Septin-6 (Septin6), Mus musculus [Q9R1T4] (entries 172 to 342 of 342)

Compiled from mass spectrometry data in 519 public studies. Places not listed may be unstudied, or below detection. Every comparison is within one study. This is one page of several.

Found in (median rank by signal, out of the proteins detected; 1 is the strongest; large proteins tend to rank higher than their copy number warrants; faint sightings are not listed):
* femur [no. 3100 of 6200 (1 study)]
* cultured microglia [no. 3300 of 7000 (1 study)]
* lung fibroblasts [no. 3300 of 7100 (1 study)]
* ovary [no. 3300 of 6900 (2 studies, 2600 to 4000)]
* skeletal muscle [no. 3300 of 6500 (3 studies, 1500 to 4400)]
* CLU177 cells [no. 2600 of 4100 (1 study)]
* pelvis [no. 3200 of 6100 (1 study)]
* immortalized bone marrow-derived macrophages [no. 2600 of 3900 (4 studies, 2100 to 3400)]
* paw skin [no. 3400 of 6900 (2 studies, 2200 to 4700)]
* peritoneal macrophages [no. 3500 of 6800 (1 study)]
* skin fibroblasts [no. 3100 of 5400 (1 study)]
* spermatogonia [no. 3600 of 7300 (1 study)]
* IMG microglial cells [no. 3800 of 7700 (2 studies, 3100 to 4500)]
* forebrain excitatory neurons [no. 2900 of 4700 (1 study)]
* RAW264.7 cells [no. 3300 of 5700 (2 studies, 3000 to 3700)]
* glomerulus [no. 2900 of 4200 (1 study)]
* gastruloids [no. 3100 of 5000 (1 study)]
* MH22a cells [no. 3500 of 6300 (1 study)]
* fibroblasts [no. 3600 of 6400 (2 studies, 3400 to 3700)]
* embryonic stem cells [no. 3100 of 4900 (5 studies, 1900 to 4600)]
* C2C12 cells [no. 3500 of 6100 (2 studies, 3200 to 3800)]
* CGR8 cells [no. 3500 of 6000 (1 study)]
* liver [no. 3800 of 6500 (15 studies, middle half 2500 to 4200)]
* immortalized macrophages [no. 3300 of 4900 (1 study)]
* gonadal adipose tissue [no. 3800 of 6400 (1 study)]
* ML-1 cells [no. 4000 of 7000 (1 study)]
* MEF cells [no. 3400 of 5100 (1 study)]
* cancer-associated fibroblasts [no. 3600 of 5500 (1 study)]
* cardiomyocytes [no. 3700 of 5800 (2 studies)]
* right atrium [no. 3600 of 5500 (1 study)]
* small cell lung cancer cells [no. 3700 of 5700 (1 study)]
* embryonic fibroblasts [no. 4000 of 6600 (12 studies, middle half 2800 to 4200)]
* testis [no. 4600 of 8400 (3 studies, 4300 to 4700)]
* adipose tissue [no. 4100 of 6500 (1 study)]
* kidney glomerulus [no. 4800 of 8800 (1 study)]
* distal colon [no. 4100 of 6000 (1 study)]
* MIN6 cells [no. 5200 of 8300 (1 study)]
* gonadal white adipocytes [no. 5100 of 7600 (1 study)]
* pluripotent stem cells [no. 4900 of 7000 (1 study)]

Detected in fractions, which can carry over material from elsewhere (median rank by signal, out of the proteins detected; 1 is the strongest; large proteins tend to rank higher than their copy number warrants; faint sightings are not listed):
* striatum, synaptosomes [no. 120 of 7800 (1 study)]
* cerebral cortex, synaptosomes [no. 160 of 8100 (1 study)]
* brain, myelin [no. 70 of 600 (2 studies, 64 to 76)]
* hippocampus, P2 membrane fraction [no. 200 of 2900 (1 study)]
* hippocampus, synaptosomes [no. 240 of 3100 (3 studies, 220 to 340)]
* striatum, extracellular vesicles [no. 130 of 790 (1 study)]
* cerebral cortex, cytosol [no. 460 of 8200 (1 study)]
* cerebral cortex, synaptic fraction [no. 220 of 1700 (1 study)]
* synaptosomes [no. 270 of 2300 (2 studies, 210 to 320)]
* inferior colliculus, synaptosome-enriched P2 fraction [no. 390 of 4700 (1 study)]
* brain, mitochondria [no. 310 of 2700 (2 studies, 300 to 330)]
* hippocampus, cytosol [no. 550 of 7800 (1 study)]
* cortical neuron neurites, neurites [no. 420 of 4500 (1 study)]
* brain, membranes [no. 400 of 3900 (3 studies, 350 to 400)]
* striatum synaptosomes, synaptosomes [no. 350 of 2500 (1 study)]
* brain, synaptosomes [no. 300 of 1800 (1 study)]
* striatum, synaptic membranes [no. 360 of 2700 (2 studies, 340 to 390)]
* induced regulatory T cells, cell surface [no. 360 of 2400 (1 study)]
* prefrontal cortex, synaptic membranes [no. 440 of 3100 (1 study)]
* brain and spinal cord, myelin [no. 560 of 4400 (1 study)]
* hippocampus, FACS-sorted mossy fiber synaptosomes [no. 450 of 2400 (1 study)]
* hippocampus, synaptic membranes [no. 500 of 2900 (1 study)]
* cerebellum, synaptic membranes [no. 540 of 3000 (1 study)]
* brain, synaptic vesicles [no. 630 of 3100 (1 study)]
* hippocampus, soluble fraction [no. 440 of 1500 (1 study)]
* cortical neurons, membranes [no. 520 of 1900 (1 study)]
* cerebral cortex, synaptoneurosomes [no. 870 of 5500 (2 studies, 240 to 1500)]
* brain, synaptoneurosomes [no. 790 of 4300 (1 study)]
* cortical neuron soma, soma [no. 950 of 5800 (1 study)]
* brain, extracellular vesicles [no. 580 of 2100 (1 study)]
* bone marrow, cytoplasm [no. 1100 of 7300 (1 study)]
* frontal cortex, synaptosomes [no. 760 of 3000 (1 study)]
* retina, membranes [no. 940 of 4200 (1 study)]
* T-cell blasts, T-cell immunological synaptosomes [no. 990 of 3300 (1 study)]
* spinal cord, insoluble fraction [no. 1100 of 3800 (1 study)]
* bone marrow, membranes [no. 2000 of 8500 (1 study)]
* brain microvessels, microvascular fragments [no. 2300 of 9100 (1 study)]

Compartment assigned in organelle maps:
* cytoplasm [liver]

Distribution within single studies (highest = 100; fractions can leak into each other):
* telencephalon 100, cerebellum 63, spleen 58, lung 42, down to skeletal muscle 19
* brain 100, kidney 12, liver 7
* thymus 100, spleen 66, lung 9
* cerebral cortex 100, hippocampus 76, cerebellum 50
* brain 100, liver 19, kidney 17
* brain 100, stomach 21, large intestine 18, spleen 12, down to kidney 4
* dorsal spinal cord 100, dorsal root ganglion 18, paw skin 8, sciatic nerve 8
* frontal cortex 100, tectum 89, striatum 89, hippocampus 88, down to cerebellum 43
* fractions of 4T1 cells: 2800 g pellet 100, large extracellular vesicles 41, blebbisomes 29, small extracellular vesicles 24, down to motile vesicles 16

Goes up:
* 4 weeks vs 1 week of age — brain of C57BL/6J mice — 2× (n=9)
* 1.5 mM IMT (48 h) vs untreated control — mouse embryonic fibroblasts — 1.5× (n=4)
* 48 h of epiblast-like cell induction vs untreated — mouse embryonic stem cells (E14TG2a) differentiated towards epiblast-like cells — 3.1× (n=4)
* 72 h of epiblast-like cell induction vs untreated — mouse embryonic stem cells (E14TG2a) differentiated towards epiblast-like cells — 3.6× (n=4)
* epiblast-like stem cells (72 h) vs 2iL ground state — mouse E14Tg2a embryonic stem cells — quantified only in EpiLSC (n=3)
* 2iL to serum/LIF for 3 days vs 2iL — mouse E14Tg2a embryonic stem cells — quantified only in SL day 3 (n=3)
* 2iL to serum/LIF for 7 days vs 2iL — mouse E14Tg2a embryonic stem cells — quantified only in SL day 7 (n=3)
* epiblast-like cells (48 h differentiation) vs naive embryonic stem cells, both wild type — epiblast-like cells differentiated for 48 h from mouse J1 embryonic stem cells vs naive mouse J1 embryonic stem cells cultured in 2i/LIF — 2.5× (n=3)
* 48 h vs 0 h — mouse embryonic stem cell-derived gastruloids — 1.8× (n=3)
* 72 h vs 0 h — mouse embryonic stem cell-derived gastruloids — 2× (n=3)
* 96 h vs 0 h — mouse embryonic stem cell-derived gastruloids — 1.6× (n=3)
* Rbm20 P635L knock-in vs wild type — NP-40 soluble fraction of left ventricles of 14-17 week old mice — 1.6× (n=6)
* Rbm20 R636Q knock-in vs wild type — NP-40 soluble fraction of left ventricles of 14-17 week old mice — 1.5× (n=6)
* cardiomyocyte Rhot1/2 knockout vs control, at 4 weeks of age — left ventricular heart tissue of mice with cardiomyocyte-selective Rhot1/2 deletion or controls — 1.4× (n=6)
* CCl4 vs olive oil control — liver of male C57BL/6 mice — 1.8× (n=3)
* advanced NASH (fibrotic) vs normal — liver of mice — 1.7× (n=8)
* liver-specific Lonp1 knockout vs wild type — liver of mice — 2.5× (n=3)
* osmotic stress (sucrose 450 mosm/L, 24 h) vs control medium, both Bpgm knockdown — mouse embryonic fibroblast (MEF) cells — 1.7× (n=5)
* E15.5 vs E14 — neocortex lysate of CD-1 mice — 1.8× (n=3)
* E17 vs E15.5 — polysome fraction from neocortex of CD-1 mice — quantified only in E17 (n=3)
* postnatal day 15 vs day 10 — oocytes isolated from mouse ovaries — quantified only in P15 (n=6)
* Pkp2 conditional knockout vs control — right ventricle of mice — 1.4× (n=5)
* chronic hypoxia vs standard chow diet (normoxia) — right ventricle of adult mice — 1.7× (n=4)
* 4 weeks vs 1 week of age — spleen of C57BL/6J mice — 2.7× (n=10)

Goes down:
* angiotensin II infusion vs saline — aorta segments of adult male Ldlr-/- mice — 3.1× (n=48)
* high-fat diet vs regular chow diet, 6 months — aorta of Ldlr-deficient mice — 1.8× (n=4)
* anti-CD40 + IL-4 (40 h) vs naive — B cells purified from lymph nodes of adult C57BL/6 mice — 1.8× (n=3)
* anti-IgM + anti-CD40 + IL-4 (40 h) vs naive — B cells purified from lymph nodes of adult C57BL/6 mice — 1.5× (n=3)
* anti-IgM + IL-4 (40 h) vs naive — B cells purified from lymph nodes of adult C57BL/6 mice — 1.7× (n=3)
* blastocyst vs full-grown oocyte — blastocysts from C57BL/6J female x PWK/PhJ male mice, cultured in vitro from 8-cell embryos vs full-grown oocytes of C57BL/6J female mice — quantified only in Full-grown oocyte (n=2)
* aged vs postnatal day 25 — brain of mice — 2.7× (n=3)
* CD3/CD28 activation for 24 h vs non-stimulated, empty vector — primary CD4+ T cells from mice transduced with an empty vector — 1.5× (n=4)
* CD3/CD28 activation for 48 h vs non-stimulated, empty vector — primary CD4+ T cells from mice transduced with an empty vector — 2.2× (n=4)
* CD3/CD28 stimulation for 48 h vs not stimulated, Foxk1 knockout — CD8+ T cells from wild-type mice — 1.8× (n=4)
* CYLD-deficient vs wild-type, day 3 of reprogramming — mouse embryonic fibroblasts and early iPSC colonies during reprogramming with Yamanaka factors — 1.6× (n=3)
* CYLD-deficient vs wild-type, day 4 of reprogramming — mouse embryonic fibroblasts and early iPSC colonies during reprogramming with Yamanaka factors — 2.1× (n=3)
* Clpp knockout plus Lonp1 knockdown vs control — immortalized mouse embryonic fibroblasts — quantified only in control (n=3)
* XO vs XX wild type — female 1.8 XX mouse embryonic stem cells — 2.6× (n=6)
* LPS (12 h) vs untreated — immortalised bone marrow-derived macrophages (iBMDM) from mice, control sgRNA — 1.9× (n=4)
* LPS (24 h) vs untreated, in MARCKS knockout cells — immortalized mouse macrophages with CRISPR MARCKS knockout — 2.3× (n=3)
* wild-type Citrobacter rodentium infection vs uninfected — intestinal epithelial cells isolated from the colon of mice — 1.8× (n=2)
* Mettl9 knockout vs wild type — neural stem cells differentiated in culture from mouse E14 embryonic stem cells — 1.8× (n=3)
* Mfn2 knockout vs control, at 8 weeks — YFP-high sorted Purkinje neurons of mice — 1.5× (n=3)
* activated (CD11a-positive) vs control (CD11a-negative) CD4+ T cells, in P2rx7 knockout mice — flow-sorted splenic CD4+ T cells from Plasmodium chabaudi-infected mice at day 6 of infection — 1.5× (n=3)
* glutamatergic neuron-specific Fbxo7 knockout vs wild type — synaptic membrane fraction from striatum of mice — 1.7× (n=3)
* high-fat diet vs control diet — subcutaneous white adipose tissue of adult male C57BL/6 mice — 2.1× (n=6)
* cold (5 °C) vs thermoneutral (30 °C), 3 weeks — subcutaneous white adipose tissue of male C57BL/6J mice — 2.3× (n=5)
* high-fat diet vs control diet — visceral white adipose tissue of adult male C57BL/6 mice — 1.7× (n=6)
* high-fat diet in low responders vs control diet — visceral white adipose tissue of adult male C57BL/6 mice — 1.8× (n=6)

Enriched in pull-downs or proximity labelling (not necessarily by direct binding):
* anti-MYT1L pull-down vs IgG control, in wild-type mice — immunoprecipitates from brain hemispheres of newborn (P0) mice — 57× (n=3)
* anti-MYT1L pull-down vs IgG control, in heterozygous Myt1l mutant mice — immunoprecipitates from brain hemispheres of newborn (P0) mice — 84× (n=3)
* anti-MYT1L pull-down vs IgG control, in homozygous Myt1l mutant mice — immunoprecipitates from brain hemispheres of newborn (P0) mice — 32× (n=3)
* Camk2a-TurboID neuron pull-down vs no-TurboID control pull-down — streptavidin pull-downs from cortex of adult mice — 2.9× (n=3)
* BIN1 isoform 1-TurboID vs cytosolic TurboID proximity labeling — streptavidin pull-downs of TurboID-biotinylated proteins from hippocampus-cortex of adult C57BL/6J mice expressing TurboID in neurons after 5 days of biotin in drinking water — 2.3× (n=9)
* gamma1-COP-ultraID pull-down vs Ago2-ultraID pull-down, mock-treated — streptavidin pull-downs from mouse P19 cells expressing gamma1-COP-ultraID vs streptavidin pull-downs from mouse P19 cells expressing ultraID-Ago2 — quantified only in gamma1-COP mock (n=3)
* inceptor antibody IP vs isotype control IP — anti-inceptor immunoprecipitates from testis of adult wild-type mice vs anti-IgG isotype control immunoprecipitates from testis of adult wild-type mice — 13× (n=6)

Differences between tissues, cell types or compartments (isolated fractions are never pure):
* brain capillary fraction vs whole brain lysate — Mus musculus — 4.1× lower (n=4)
* isolated brain endothelial cells vs full brain tissue — Mus musculus — 28× lower (n=4)
* cerebellum vs frontal cortex — Mus musculus — 2.4× lower (n=8)
* GFP-positive interneurons vs GFP-negative cells, both from sham mice — Mus musculus — 5× higher (n=6)
* cTECs vs mTECs — Mus musculus — 1.4× lower (n=3)
* dorsal spinal cord vs dorsal root ganglia — Mus musculus — 5.3× higher (n=6)
* cranial vs spinal motor neurons, both untreated at 0 h — Mus musculus — 2× higher (n=2)
* hippocampus vs cerebral cortex — Mus musculus — 1.9× lower (n=16)
* kidney vs brain — Mus musculus — 8.6× lower (n=2)
* kidney vs brain — Mus musculus — 6.1× lower (n=2)
* kidney vs liver, ZT4 — Mus musculus nuclear extract — 2.1× higher (n=3)
* kidney vs liver, ZT7 — Mus musculus nuclear extract — 4.4× higher (n=3)
* kidney vs liver, ZT10 — Mus musculus nuclear extract — 3.2× higher (n=3)
* liver vs brain — Mus musculus — 14× lower (n=2)
* liver vs brain — Mus musculus — 5.2× lower (n=2)
* lung vs liver, ZT7 — Mus musculus nuclear extract — 8× higher (n=3)
* lung vs liver, ZT10 — Mus musculus nuclear extract — 4.4× higher (n=3)
* mesangial cells vs endothelial cells — Mus musculus — quantified only in mesangial (n=5)
* podocytes vs endothelial cells — Mus musculus — quantified only in podocyte (n=5)
* preCFU-E vs preMegE, both wild type — Mus musculus — 2× lower (n=3)
* exosomes vs parental cell lysate — Mus musculus T-cell blasts — 17× lower (n=3)
* exosomes vs parental cell lysate — Mus musculus T-cell blasts — 2.1× lower (n=3)
* telencephalon vs cerebellum — Mus musculus — 1.6× higher (n=4)

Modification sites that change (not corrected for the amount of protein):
* S416 phosphorylation (Q9R1T4): dexamethasone vs untreated, both insulin-stimulated — mouse 3T3-L1 adipocytes differentiated in culture — 2× lower (n=4)
* S416 phosphorylation (Q9R1T4): TNF vs untreated, both insulin-stimulated — mouse 3T3-L1 adipocytes differentiated in culture — 1.6× lower (n=4)
* S416 phosphorylation (Q9R1T4): dexamethasone vs untreated, both unstimulated — mouse 3T3-L1 adipocytes differentiated in culture — 1.8× lower (n=4)
* S416 phosphorylation (Q9R1T4): full-length Fgfr2 overexpression vs GFP — mouse NMuMG mammary epithelial cells stably expressing the indicated construct — 2.1× higher (n=4)
* S416 phosphorylation (Q9R1T4): Fgfr2 lacking exon 18 overexpression vs GFP — mouse NMuMG mammary epithelial cells stably expressing the indicated construct — 2.3× higher (n=4)
* T418 phosphorylation (Q9R1T4): Ybx1 shRNA knockdown vs non-targeting shRNA — mouse Ba/F3 pro-B cells expressing JAK2 V617F — 1.9× lower (n=4)